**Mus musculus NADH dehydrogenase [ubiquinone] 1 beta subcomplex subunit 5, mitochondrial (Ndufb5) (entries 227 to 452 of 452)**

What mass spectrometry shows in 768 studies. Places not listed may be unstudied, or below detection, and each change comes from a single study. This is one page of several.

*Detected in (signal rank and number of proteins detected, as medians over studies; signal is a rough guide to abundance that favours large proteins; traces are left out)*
AML cells  rank 2100 of 5600 (1 study)
Hoxb8-derived neutrophils  rank 1800 of 3900 (1 study)
activated B cells  rank 2500 of 7800 (2 studies, 2200 to 2900)
forepaw  rank 1700 of 3500 (1 study)
fibroblasts  rank 2300 of 6400 (2 studies, 2000 to 2700)
lymph node T cells  rank 2400 of 7000 (1 study)
T-cell blasts  rank 1900 of 4100 (1 study)
8-cell embryo  rank 1400 of 2400 (3 studies, 870 to 3300)
RAW264.7 cells  rank 2100 of 5300 (3 studies, 1800 to 2800)
B16-F10 cells  rank 2600 of 7400 (1 study)
Th2 cells  rank 2500 of 7200 (2 studies, 2400 to 2700)
B cells  rank 2300 of 6000 (3 studies, 1200 to 4600)
E0771 cells  rank 2300 of 6000 (1 study)
immortalized macrophages  rank 2100 of 4900 (1 study)
embryonic stem cells  rank 2200 of 5000 (22 studies, middle half 1300 to 2700)
cortical thymic epithelial cells  rank 1700 of 2900 (1 study)
hippocampal graft (Homo sapiens with Mus musculus)  rank 2700 of 7600 (1 study)
pulmonary artery smooth muscle cells  rank 1500 of 2200 (1 study)
somites  rank 2800 of 7500 (1 study)
J774A.1 cells  rank 2600 of 5900 (1 study)
LM3 cells  rank 2600 of 5800 (1 study)
anterior presomitic mesoderm  rank 2900 of 7500 (1 study)
lymph node fibroblastic reticular cells  rank 1800 of 2800 (1 study)
morula  rank 2200 of 4300 (2 studies, 870 to 3600)
preosteoclasts  rank 2500 of 5600 (1 study)
NIH-3T3 cells  rank 2300 of 4600 (4 studies, 1800 to 3000)
alveolar type 2 cells  rank 2100 of 3700 (1 study)
embryo  rank 2500 of 5400 (2 studies, 1700 to 3400)
BV-2 cells  rank 2700 of 6200 (3 studies, 980 to 3300)
MEF cells  rank 2500 of 5100 (1 study)
cytotoxic T cells  rank 2800 of 6600 (5 studies, 2500 to 3400)
pericytes  rank 2500 of 5000 (1 study)
retinal progenitor cells  rank 2400 of 4700 (1 study)
MutuDC cells  rank 2900 of 6400 (1 study)
posterior presomitic mesoderm  rank 3100 of 7400 (1 study)
head  rank 2800 of 5800 (1 study)
pancreatic cancer cells  rank 3100 of 7100 (1 study)
immortalized bone marrow-derived macrophages  rank 2800 of 5700 (2 studies, 2400 to 3200)
4-cell embryo  rank 2200 of 3600 (2 studies, 1300 to 3200)
naive CD4+ T cells  rank 2100 of 3100 (1 study)
spermatocytes  rank 3100 of 7000 (1 study)
reprogrammed hepatocytes  rank 2300 of 3800 (1 study)
spermatogonia  rank 2900 of 5900 (2 studies, 2700 to 3100)
mammary xenograft tumor (Homo sapiens with Mus musculus)  rank 3400 of 8100 (1 study)
preCFU-E bone marrow progenitors  rank 2600 of 4400 (1 study)
ML-1 cells  rank 3200 of 7000 (1 study)
lung tumor  rank 2800 of 5000 (2 studies, 2100 to 3400)
blood basophils  rank 2400 of 3700 (1 study)
bone marrow monocytes  rank 2500 of 4100 (1 study)
blood myeloid cells  rank 3100 of 6000 (1 study)
skin fibroblasts  rank 3000 of 5400 (1 study)
Th17 cells  rank 3200 of 6000 (1 study)
nucleus pulposus  rank 2700 of 4300 (1 study)
mast cells  rank 3400 of 6600 (1 study)
thoracic aorta  rank 3800 of 7900 (1 study)
lung adenocarcinoma cells  rank 3200 of 5500 (1 study)
iKras PDAC cells  rank 3100 of 5100 (1 study)
Pfa1 cells  rank 2800 of 4100 (1 study)
BMA3.1A7 cells  rank 3300 of 5500 (1 study)
embryo head  rank 3900 of 7400 (1 study)
mIMCD-3 cells  rank 3200 of 5100 (2 studies, 2700 to 3700)
IMG microglial cells  rank 4100 of 7700 (2 studies, 4000 to 4200)
B16 cells  rank 3500 of 5600 (1 study)
gastruloids  rank 3400 of 5000 (1 study)
activated splenocytes  rank 3400 of 5000 (1 study)
LLC cells  rank 3500 of 5500 (1 study)

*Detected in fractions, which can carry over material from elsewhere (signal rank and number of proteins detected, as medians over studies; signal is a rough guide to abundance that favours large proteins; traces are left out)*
striatum, synaptosomes  rank 220 of 7800 (1 study)
brown adipocytes, mitochondria  rank 220 of 3200 (1 study)
brain and spinal cord, myelin  rank 260 of 4400 (1 study)
hippocampus, autophagic vesicles  rank 180 of 1800 (1 study)
hippocampus, P2 membrane fraction  rank 220 of 2900 (1 study)
heart, mitochondria  rank 120 of 890 (14 studies, middle half 84 to 160)
heart, membranes  rank 260 of 3800 (2 studies, 160 to 360)
kidney tubular epithelial cells, mitochondria  rank 170 of 1400 (1 study)
skeletal muscle, mitochondria  rank 130 of 680 (2 studies, 100 to 150)
striatum, synaptic membranes  rank 270 of 2700 (2 studies, 260 to 280)
brown adipose tissue, mitochondria  rank 180 of 1100 (6 studies, 150 to 360)
cerebral cortex, synaptic membranes  rank 190 of 1100 (1 study)
GT1-7 cells, mitochondria  rank 340 of 3400 (1 study)
prefrontal cortex, synaptic membranes  rank 320 of 3100 (1 study)
brain microvessels, microvascular fragments  rank 560 of 9100 (1 study)
skeletal muscle, soluble fraction  rank 340 of 3100 (1 study)
hippocampus, synaptosomes  rank 390 of 3900 (6 studies, 160 to 780)
brain, mitochondria  rank 330 of 2400 (3 studies, 200 to 630)
kidney, mitochondria  rank 280 of 1600 (1 study)
cerebral cortex, synaptosomes  rank 580 of 6400 (2 studies, 520 to 650)
brain, extracellular vesicles  rank 260 of 1300 (1 study)
GT1-7 cells, light organelle pellet  rank 450 of 3500 (1 study)
heart, integral membranes  rank 250 of 1100 (1 study)
frontal cortex, synaptosomes  rank 420 of 2800 (1 study)
adipocytes, extracellular vesicles  rank 340 of 1800 (1 study)
bone marrow, membranes  rank 740 of 8500 (1 study)
neocortex, polysomes  rank 360 of 2000 (1 study)
inferior colliculus, synaptosome-enriched P2 fraction  rank 560 of 4700 (1 study)
cerebellum, synaptic membranes  rank 460 of 3000 (1 study)
hippocampus, synaptic membranes  rank 470 of 2900 (1 study)
skeletal muscle, myofibrillar fraction  rank 290 of 1100 (1 study)
kidney, extracted fraction  rank 430 of 2300 (1 study)
brain, myelin  rank 360 of 1600 (1 study)
synaptosomes  rank 430 of 2300 (2 studies, 420 to 450)
striatum, synaptic mitochondria  rank 290 of 1000 (1 study)
kidney, nuclear extract  rank 780 of 7200 (1 study)
embryonic stem cells, cell surface  rank 300 of 1000 (1 study)
skeletal muscle, integral membranes  rank 320 of 1100 (1 study)
tail tendon, soluble fraction  rank 520 of 2600 (1 study)
retina, membranes  rank 560 of 2600 (2 studies, 170 to 940)
gastrocnemius muscle, soluble fraction  rank 730 of 4300 (1 study)
kidney, integral membranes  rank 470 of 1700 (1 study)
liver, mitochondria  rank 540 of 2300 (4 studies, 250 to 710)
cortical neuron soma, soma  rank 910 of 5800 (1 study)
cerebral cortex, synaptoneurosomes  rank 910 of 5500 (2 studies, 320 to 1500)
liver, membranes  rank 750 of 3500 (1 study)
embryonic stem cells, nucleus  rank 1100 of 6700 (1 study)
intestinal organoids, mitochondria  rank 690 of 2700 (1 study)
spleen, integral membranes  rank 630 of 2200 (1 study)
liver, cytoplasm  rank 1100 of 6600 (1 study)
brain, synaptoneurosomes  rank 900 of 4300 (1 study)
striatum synaptosomes, synaptosomes  rank 720 of 2500 (1 study)
spinal cord, insoluble fraction  rank 890 of 3800 (1 study)
C2C12 cells, nucleus  rank 1100 of 5800 (1 study)
small intestinal epithelial cells, membranes  rank 1200 of 6400 (1 study)
cortical neuron neurites, neurites  rank 1100 of 4500 (1 study)
liver, nuclear extract  rank 1500 of 6500 (1 study)
gonadal white adipocytes, culture medium  rank 1900 of 6900 (1 study)
cerebral cortex, cytosol  rank 2200 of 8200 (1 study)
C2C12 cells, cytoplasm  rank 2100 of 6900 (1 study)

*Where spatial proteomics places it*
mitochondrion  cortical neurons, liver, E14TG2a cells

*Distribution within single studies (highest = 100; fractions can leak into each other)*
heart mitochondria 100, kidney mitochondria 71, brown adipose tissue mitochondria 31, liver mitochondria 25
right ventricle 100, left ventricle 54, left atrium 37, right atrium 34
kidney 100, thymus 15, lung 12, spleen 4
BV-2 cells 100, microglia 73, cultured microglia 32
heart 100, skeletal muscle 32, brain 32, stomach 30, down to spleen 6
dorsal spinal cord 100, dorsal root ganglion 34, paw skin 14, sciatic nerve 10
fractions of 4T1 cells: motile vesicles 100, 2800 g pellet 72, blebbisomes 61, large extracellular vesicles 11, down to small extracellular vesicles 1

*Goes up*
activated vs naive, in primary B cells from mouse lymph nodes: 1.7× (n=3)
anti-IgM (40 h) vs naive, in B cells purified from lymph nodes of adult C57BL/6 mice: 1.6× (n=3)
4 weeks vs 1 week of age, in brain of C57BL/6J mice: 2.4× (n=9)
12 weeks high-fat diet vs chow diet, in wild type, in brown adipose tissue of mice: 1.4× (n=4)
Zbed6 knockout vs wild type, in C2C12 mouse myoblast cells: 1.9×
CD3/CD28 activation for 48 h vs non-stimulated, empty vector, in primary CD4+ T cells from mice transduced with an empty vector: 1.6× (n=4)
CYLD-deficient vs wild-type, day 3 of reprogramming, in mouse embryonic fibroblasts and early iPSC colonies during reprogramming with Yamanaka factors: 1.7× (n=3)
CYLD-deficient vs wild-type, day 4 of reprogramming, in mouse embryonic fibroblasts and early iPSC colonies during reprogramming with Yamanaka factors: 1.7× (n=3)
120 h vs 0 h, in mouse embryonic stem cell-derived gastruloids: 1.8× (n=3)
differentiated enterocyte-like state (Wnt inhibition with IWP-2) vs crypt-like state (Wnt stimulation with CHIR99021), in mini-gut organoids grown from mouse Lgr5+ intestinal stem cells in Matrigel: 1.8× (n=3)
differentiated (Wnt inhibition, IWP-2) vs crypt-like (Wnt stimulation, CHIR99021), in mini-gut organoids grown in Matrigel from mouse Lgr5+ intestinal stem cells: 1.8× (n=3)
Foxn1 overexpression vs GFP control, both in hypoxia, in cultured mouse keratinocytes co-cultured with dermal fibroblasts: 1.6×
4 weeks vs 1 week of age, in kidney of C57BL/6J mice: 2.9× (n=10)
postnatal day 1 vs embryonic day 15.5, wild type, in whole lenses of postnatal day 1 C57BL/6J mice vs whole lenses of embryonic day 15.5 C57BL/6J mice: 1.4× (n=3)
AML1-ETO-driven vs MLL-AF9-driven leukemia, in leukemia stem cell-enriched GFP+Kit+ bone marrow cells from mice transplanted with LSK cells transduced with an oncogene: 1.5× (n=4)
osmotic stress (sucrose 450 mosm/L, 24 h) vs control medium, both Bpgm knockdown, in mouse embryonic fibroblast (MEF) cells: 1.8× (n=5)
cycloheximide vs control, in mouse NIH/3T3 fibroblasts: 1.6× (n=4)
zygotene vs leptotene spermatocytes, in sorted male germ cells from mouse testis: 2× (n=3)
early pachytene vs zygotene spermatocytes, in sorted male germ cells from mouse testis: 1.6× (n=3)
cold (5 °C) vs thermoneutral (30 °C), 3 weeks, in subcutaneous white adipose tissue of male C57BL/6J mice: 4.1× (n=5)

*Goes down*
Lactobacillus reuteri lysate vs untreated, day 8 of differentiation, in 3T3-L1 adipocytes differentiated in culture: 1.9× (n=4)
obese vs lean mice, ultracentrifugation-isolated AdEVs, in adipocyte-derived extracellular vesicles from epididymal white adipose tissue of male C57BL/6J mice, isolated by ultracentrifugation: 1.7× (n=4)
TLR9 ligand added vs none, in wild-type B cells stimulated with anti-IgM and anti-CD40, in splenic CD23+ B cells from mice, purified and stimulated in vitro: 1.5× (n=4)
TLR9 ligand added vs none, in Rock1 knockout B cells stimulated with anti-IgM and anti-CD40, in splenic CD23+ B cells from mice, purified and stimulated in vitro: 1.4× (n=4)
germline Ucp1 knockout vs wild type, in brown adipose tissue of adult mice: 2× (n=8)
DSS colitis vs untreated, in FFPE colon tissue of mice: 2.2× (n=3)
wild-type C. rodentium-attached cells (6 dpi) vs uninfected, in EpCAM+ colonic epithelial cells sorted from distal colon of C57BL/6 mice: 1.6× (n=3)
CRM12 C. rodentium-attached cells (6 dpi) vs uninfected, in EpCAM+ colonic epithelial cells sorted from distal colon of C57BL/6 mice: 1.4× (n=3)
Usp30 knockout vs wild type, IL-2 maintained, in in vitro activated cytotoxic T lymphocytes from mouse, maintained in IL-2: 5.8× (n=4)
Usp30 knockout vs wild type, both restimulated with anti-CD3 for 4.5 h, in in vitro activated cytotoxic T lymphocytes from mouse, maintained in IL-2: 4.7× (n=4)
Usp30 knockout vs wild type, both restimulated with anti-CD3 for 4.5 h plus cycloheximide, in in vitro activated cytotoxic T lymphocytes from mouse, maintained in IL-2: 6.8× (n=4)
day 3 vs day 0 of reprogramming, wild-type, in mouse embryonic fibroblasts and early iPSC colonies during reprogramming with Yamanaka factors: 1.8× (n=3)
day 3 vs day 0 of reprogramming, CYLD-deficient, in mouse embryonic fibroblasts and early iPSC colonies during reprogramming with Yamanaka factors: 1.5× (n=3)
2iL to serum/LIF for 7 days vs 2iL, in mouse E14Tg2a embryonic stem cells: 1.6× (n=3)
Bud23 knockout (Mck-Cre) vs Cre-negative littermate control, in hearts of 26-day-old Bud23 fl/fl mice: 1.6× (n=3)
Clpp knockout vs wild type, in heart mitochondria isolated from 17-week-old mice: 1.6× (n=3)
Ssbp1 knockout vs control, in ultrapure mitochondria isolated from hearts of 11-week-old mice: 3.1× (n=5)
Ssbp1 knockout vs control, in ultrapure mitochondria isolated from hearts of 17-week-old mice: 4.1× (n=5)
heterozygous Chchd10 mutant knock-in vs wild type, in heart tissue of mice: 3.5× (n=4)
Oma1 knockout vs wild-type Oma1, both with cardiac Cox10 knockout, in heart of young mice: 1.5× (n=5)
Polrmt knockout vs control, in Percoll-purified mitochondria from hearts of mice: 1.9× (n=9)
Tfam knockout vs control, in Percoll-purified mitochondria from hearts of mice: 3.8× (n=2)
Mterf4 knockout vs control, in Percoll-purified mitochondria from hearts of mice: 3.3× (n=4)
Twnk knockout vs control, in Percoll-purified mitochondria from hearts of mice: 2.4× (n=3)
Slirp knockout vs wild type, in Percoll-purified heart mitochondria of 12-week-old C57BL/6N mice: 1.6× (n=5)
Taz knockout vs wild type, both on regular chow, in heart of mice fed regular chow or nicotinamide riboside chow: 2.9× (n=6)
cardiomyocyte Rhot1/2 knockout vs control, at 4 weeks of age, in left ventricular heart tissue of mice with cardiomyocyte-selective Rhot1/2 deletion or controls: 1.7× (n=6)
Pam3CSK4 priming then transfected Kdo2-lipid A vs untreated, in immortalized bone-marrow-derived macrophages from mice: quantified only in Untreated (n=3)
Pam3CSK4 priming then transfected lipid IVa vs untreated, in immortalized bone-marrow-derived macrophages from mice: quantified only in Untreated (n=3)
wild-type Citrobacter rodentium infection vs uninfected, in intestinal epithelial cells isolated from the colon of mice: 1.4× (n=2)
unilateral ureteral obstruction vs sham operation, in kidney of adult mice: 4× (n=5)
IMT vs vehicle, both on a chow diet, in liver tissue of adult male C57BL/6N mice on a chow diet: 1.9× (n=3)
IMT vs vehicle, both on a high-fat diet, in liver tissue of adult male C57BL/6N mice on a high-fat diet: 2.4× (n=3)
IMT vs vehicle, both on a chow diet, in ultrapure mitochondria isolated from liver of adult male C57BL/6N mice on a chow diet: 1.9× (n=3)
IMT vs vehicle, both on a high-fat diet, in ultrapure mitochondria isolated from liver of adult male C57BL/6N mice on a high-fat diet: 2.2× (n=3)
liver-specific Lonp1 knockout vs wild type, in liver of mice: 2× (n=3)
hepatocyte-specific Atg7 knockout vs control, in cytoplasmic fraction of livers from 3-month-old C57BL/6 mice: 1.6×
Neisseria OMVs (50 µg/mL, 24 h) vs PBS, in mouse macrophages in culture: 1.7× (n=3)
tirapazamine-resistant subline (kept in 5 µM tirapazamine) vs parental line, in mouse MH22a hepatoma cells: 1.3× (n=3)
valinomycin vs vehicle, in mouse NIH-3T3 fibroblasts: quantified only in DMSO control (n=3)
Mfn2 knockout vs control, at 8 weeks, in YFP-high sorted Purkinje neurons of mice: 2.1× (n=3)
Pkp2 conditional knockout vs control, in right ventricle of mice: 1.8× (n=5)
CAG-TFAM overexpression vs control, in skeletal muscle of C57BL/6N mice: 3.4× (n=4)
PolgA mtDNA mutator vs wild type, both sedentary, in striatum of 30-week-old male mice: 1.3× (n=4)
smooth muscle-specific LRP1 knockout vs wild type, in superior mesenteric artery of 14-week-old mice: 1.7× (n=4)
high-fat diet vs control diet, in visceral white adipose tissue of adult male C57BL/6 mice: 2× (n=6)

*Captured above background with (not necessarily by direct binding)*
DBT antibody IP vs IgG IP, wild-type mice, in anti-DBT immunoprecipitates from heart lysates of mice: quantified only in DBT IP WT (n=3)
photocatalyst CAT-S labeling vs no-catalyst control, in streptavidin pull-downs of mitochondrial proximity-labeled proteins from dissociated kidney cells of healthy C57BL/6 mice: 3.8× (n=3)
CLOCK pull-down vs IgG control, ZT4, in chromatin immunoprecipitates from formaldehyde-crosslinked lung of C57BL/6N mice: quantified only in CLOCK ZT4 (n=3)

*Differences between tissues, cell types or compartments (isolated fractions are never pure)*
MoVes vs small EVs, in extracellular vesicles from mouse 4T1 breast cancer cells: 170× higher (n=3)
MoVes vs large EVs, in extracellular vesicles from mouse 4T1 breast cancer cells: 7.6× higher (n=3)
MDVs vs parental mitochondria, PINK1 wild-type, in Mus musculus brain: 3.6× higher (n=3)
isolated brain endothelial cells vs full brain tissue, in Mus musculus: 2.1× lower (n=4)
dorsal spinal cord vs dorsal root ganglia, in Mus musculus: 3× higher (n=6)
heart vs brown adipose tissue, in Mus musculus mitochondria: 3.5× higher (n=5)
heart vs skeletal muscle mitochondria, fed, in Mus musculus mitochondria: 1.7× higher (n=5)
kidney vs liver, in Mus musculus mitochondria: 2.9× higher (n=5)
kidney vs brain, in Mus musculus: 1.4× higher (n=2)
kidney vs liver, ZT4, in Mus musculus nuclear extract: 2.4× higher (n=3)
kidney vs liver, ZT7, in Mus musculus nuclear extract: 4.1× higher (n=3)
kidney vs liver, ZT10, in Mus musculus nuclear extract: 1.9× higher (n=3)
abscess vs cortex, 4 days post infection, in Mus musculus: 2.3× lower (n=3)
liver vs heart, in Mus musculus mitochondria: 4× lower (n=5)
liver vs brain, in Mus musculus: 1.3× lower (n=2)
lung vs kidney, in Mus musculus: 9.3× lower (n=3)
lung vs liver, ZT10, in Mus musculus nuclear extract: 2.7× lower (n=3)
pDC vs cDC2, in Mus musculus: 2.8× higher (n=4)
outer nuclear layer vs photoreceptor segments, in control mice, in Mus musculus: 5.8× lower (n=6)
right atrium vs right ventricle, in heart tissue of mice: 3× lower (n=3)
type IIb vs type I fibers, in myosin-heavy-chain-immunolabeled, laser-microdissected skeletal muscle fibers from soleus and tibialis anterior of wild-type mice: 1.7× higher (n=15)
exosomes vs parental cell lysate, in Mus musculus T-cell blasts: 120× lower (n=3)
TIS vs parental cell lysate, in Mus musculus T-cell blasts: 35× lower (n=3)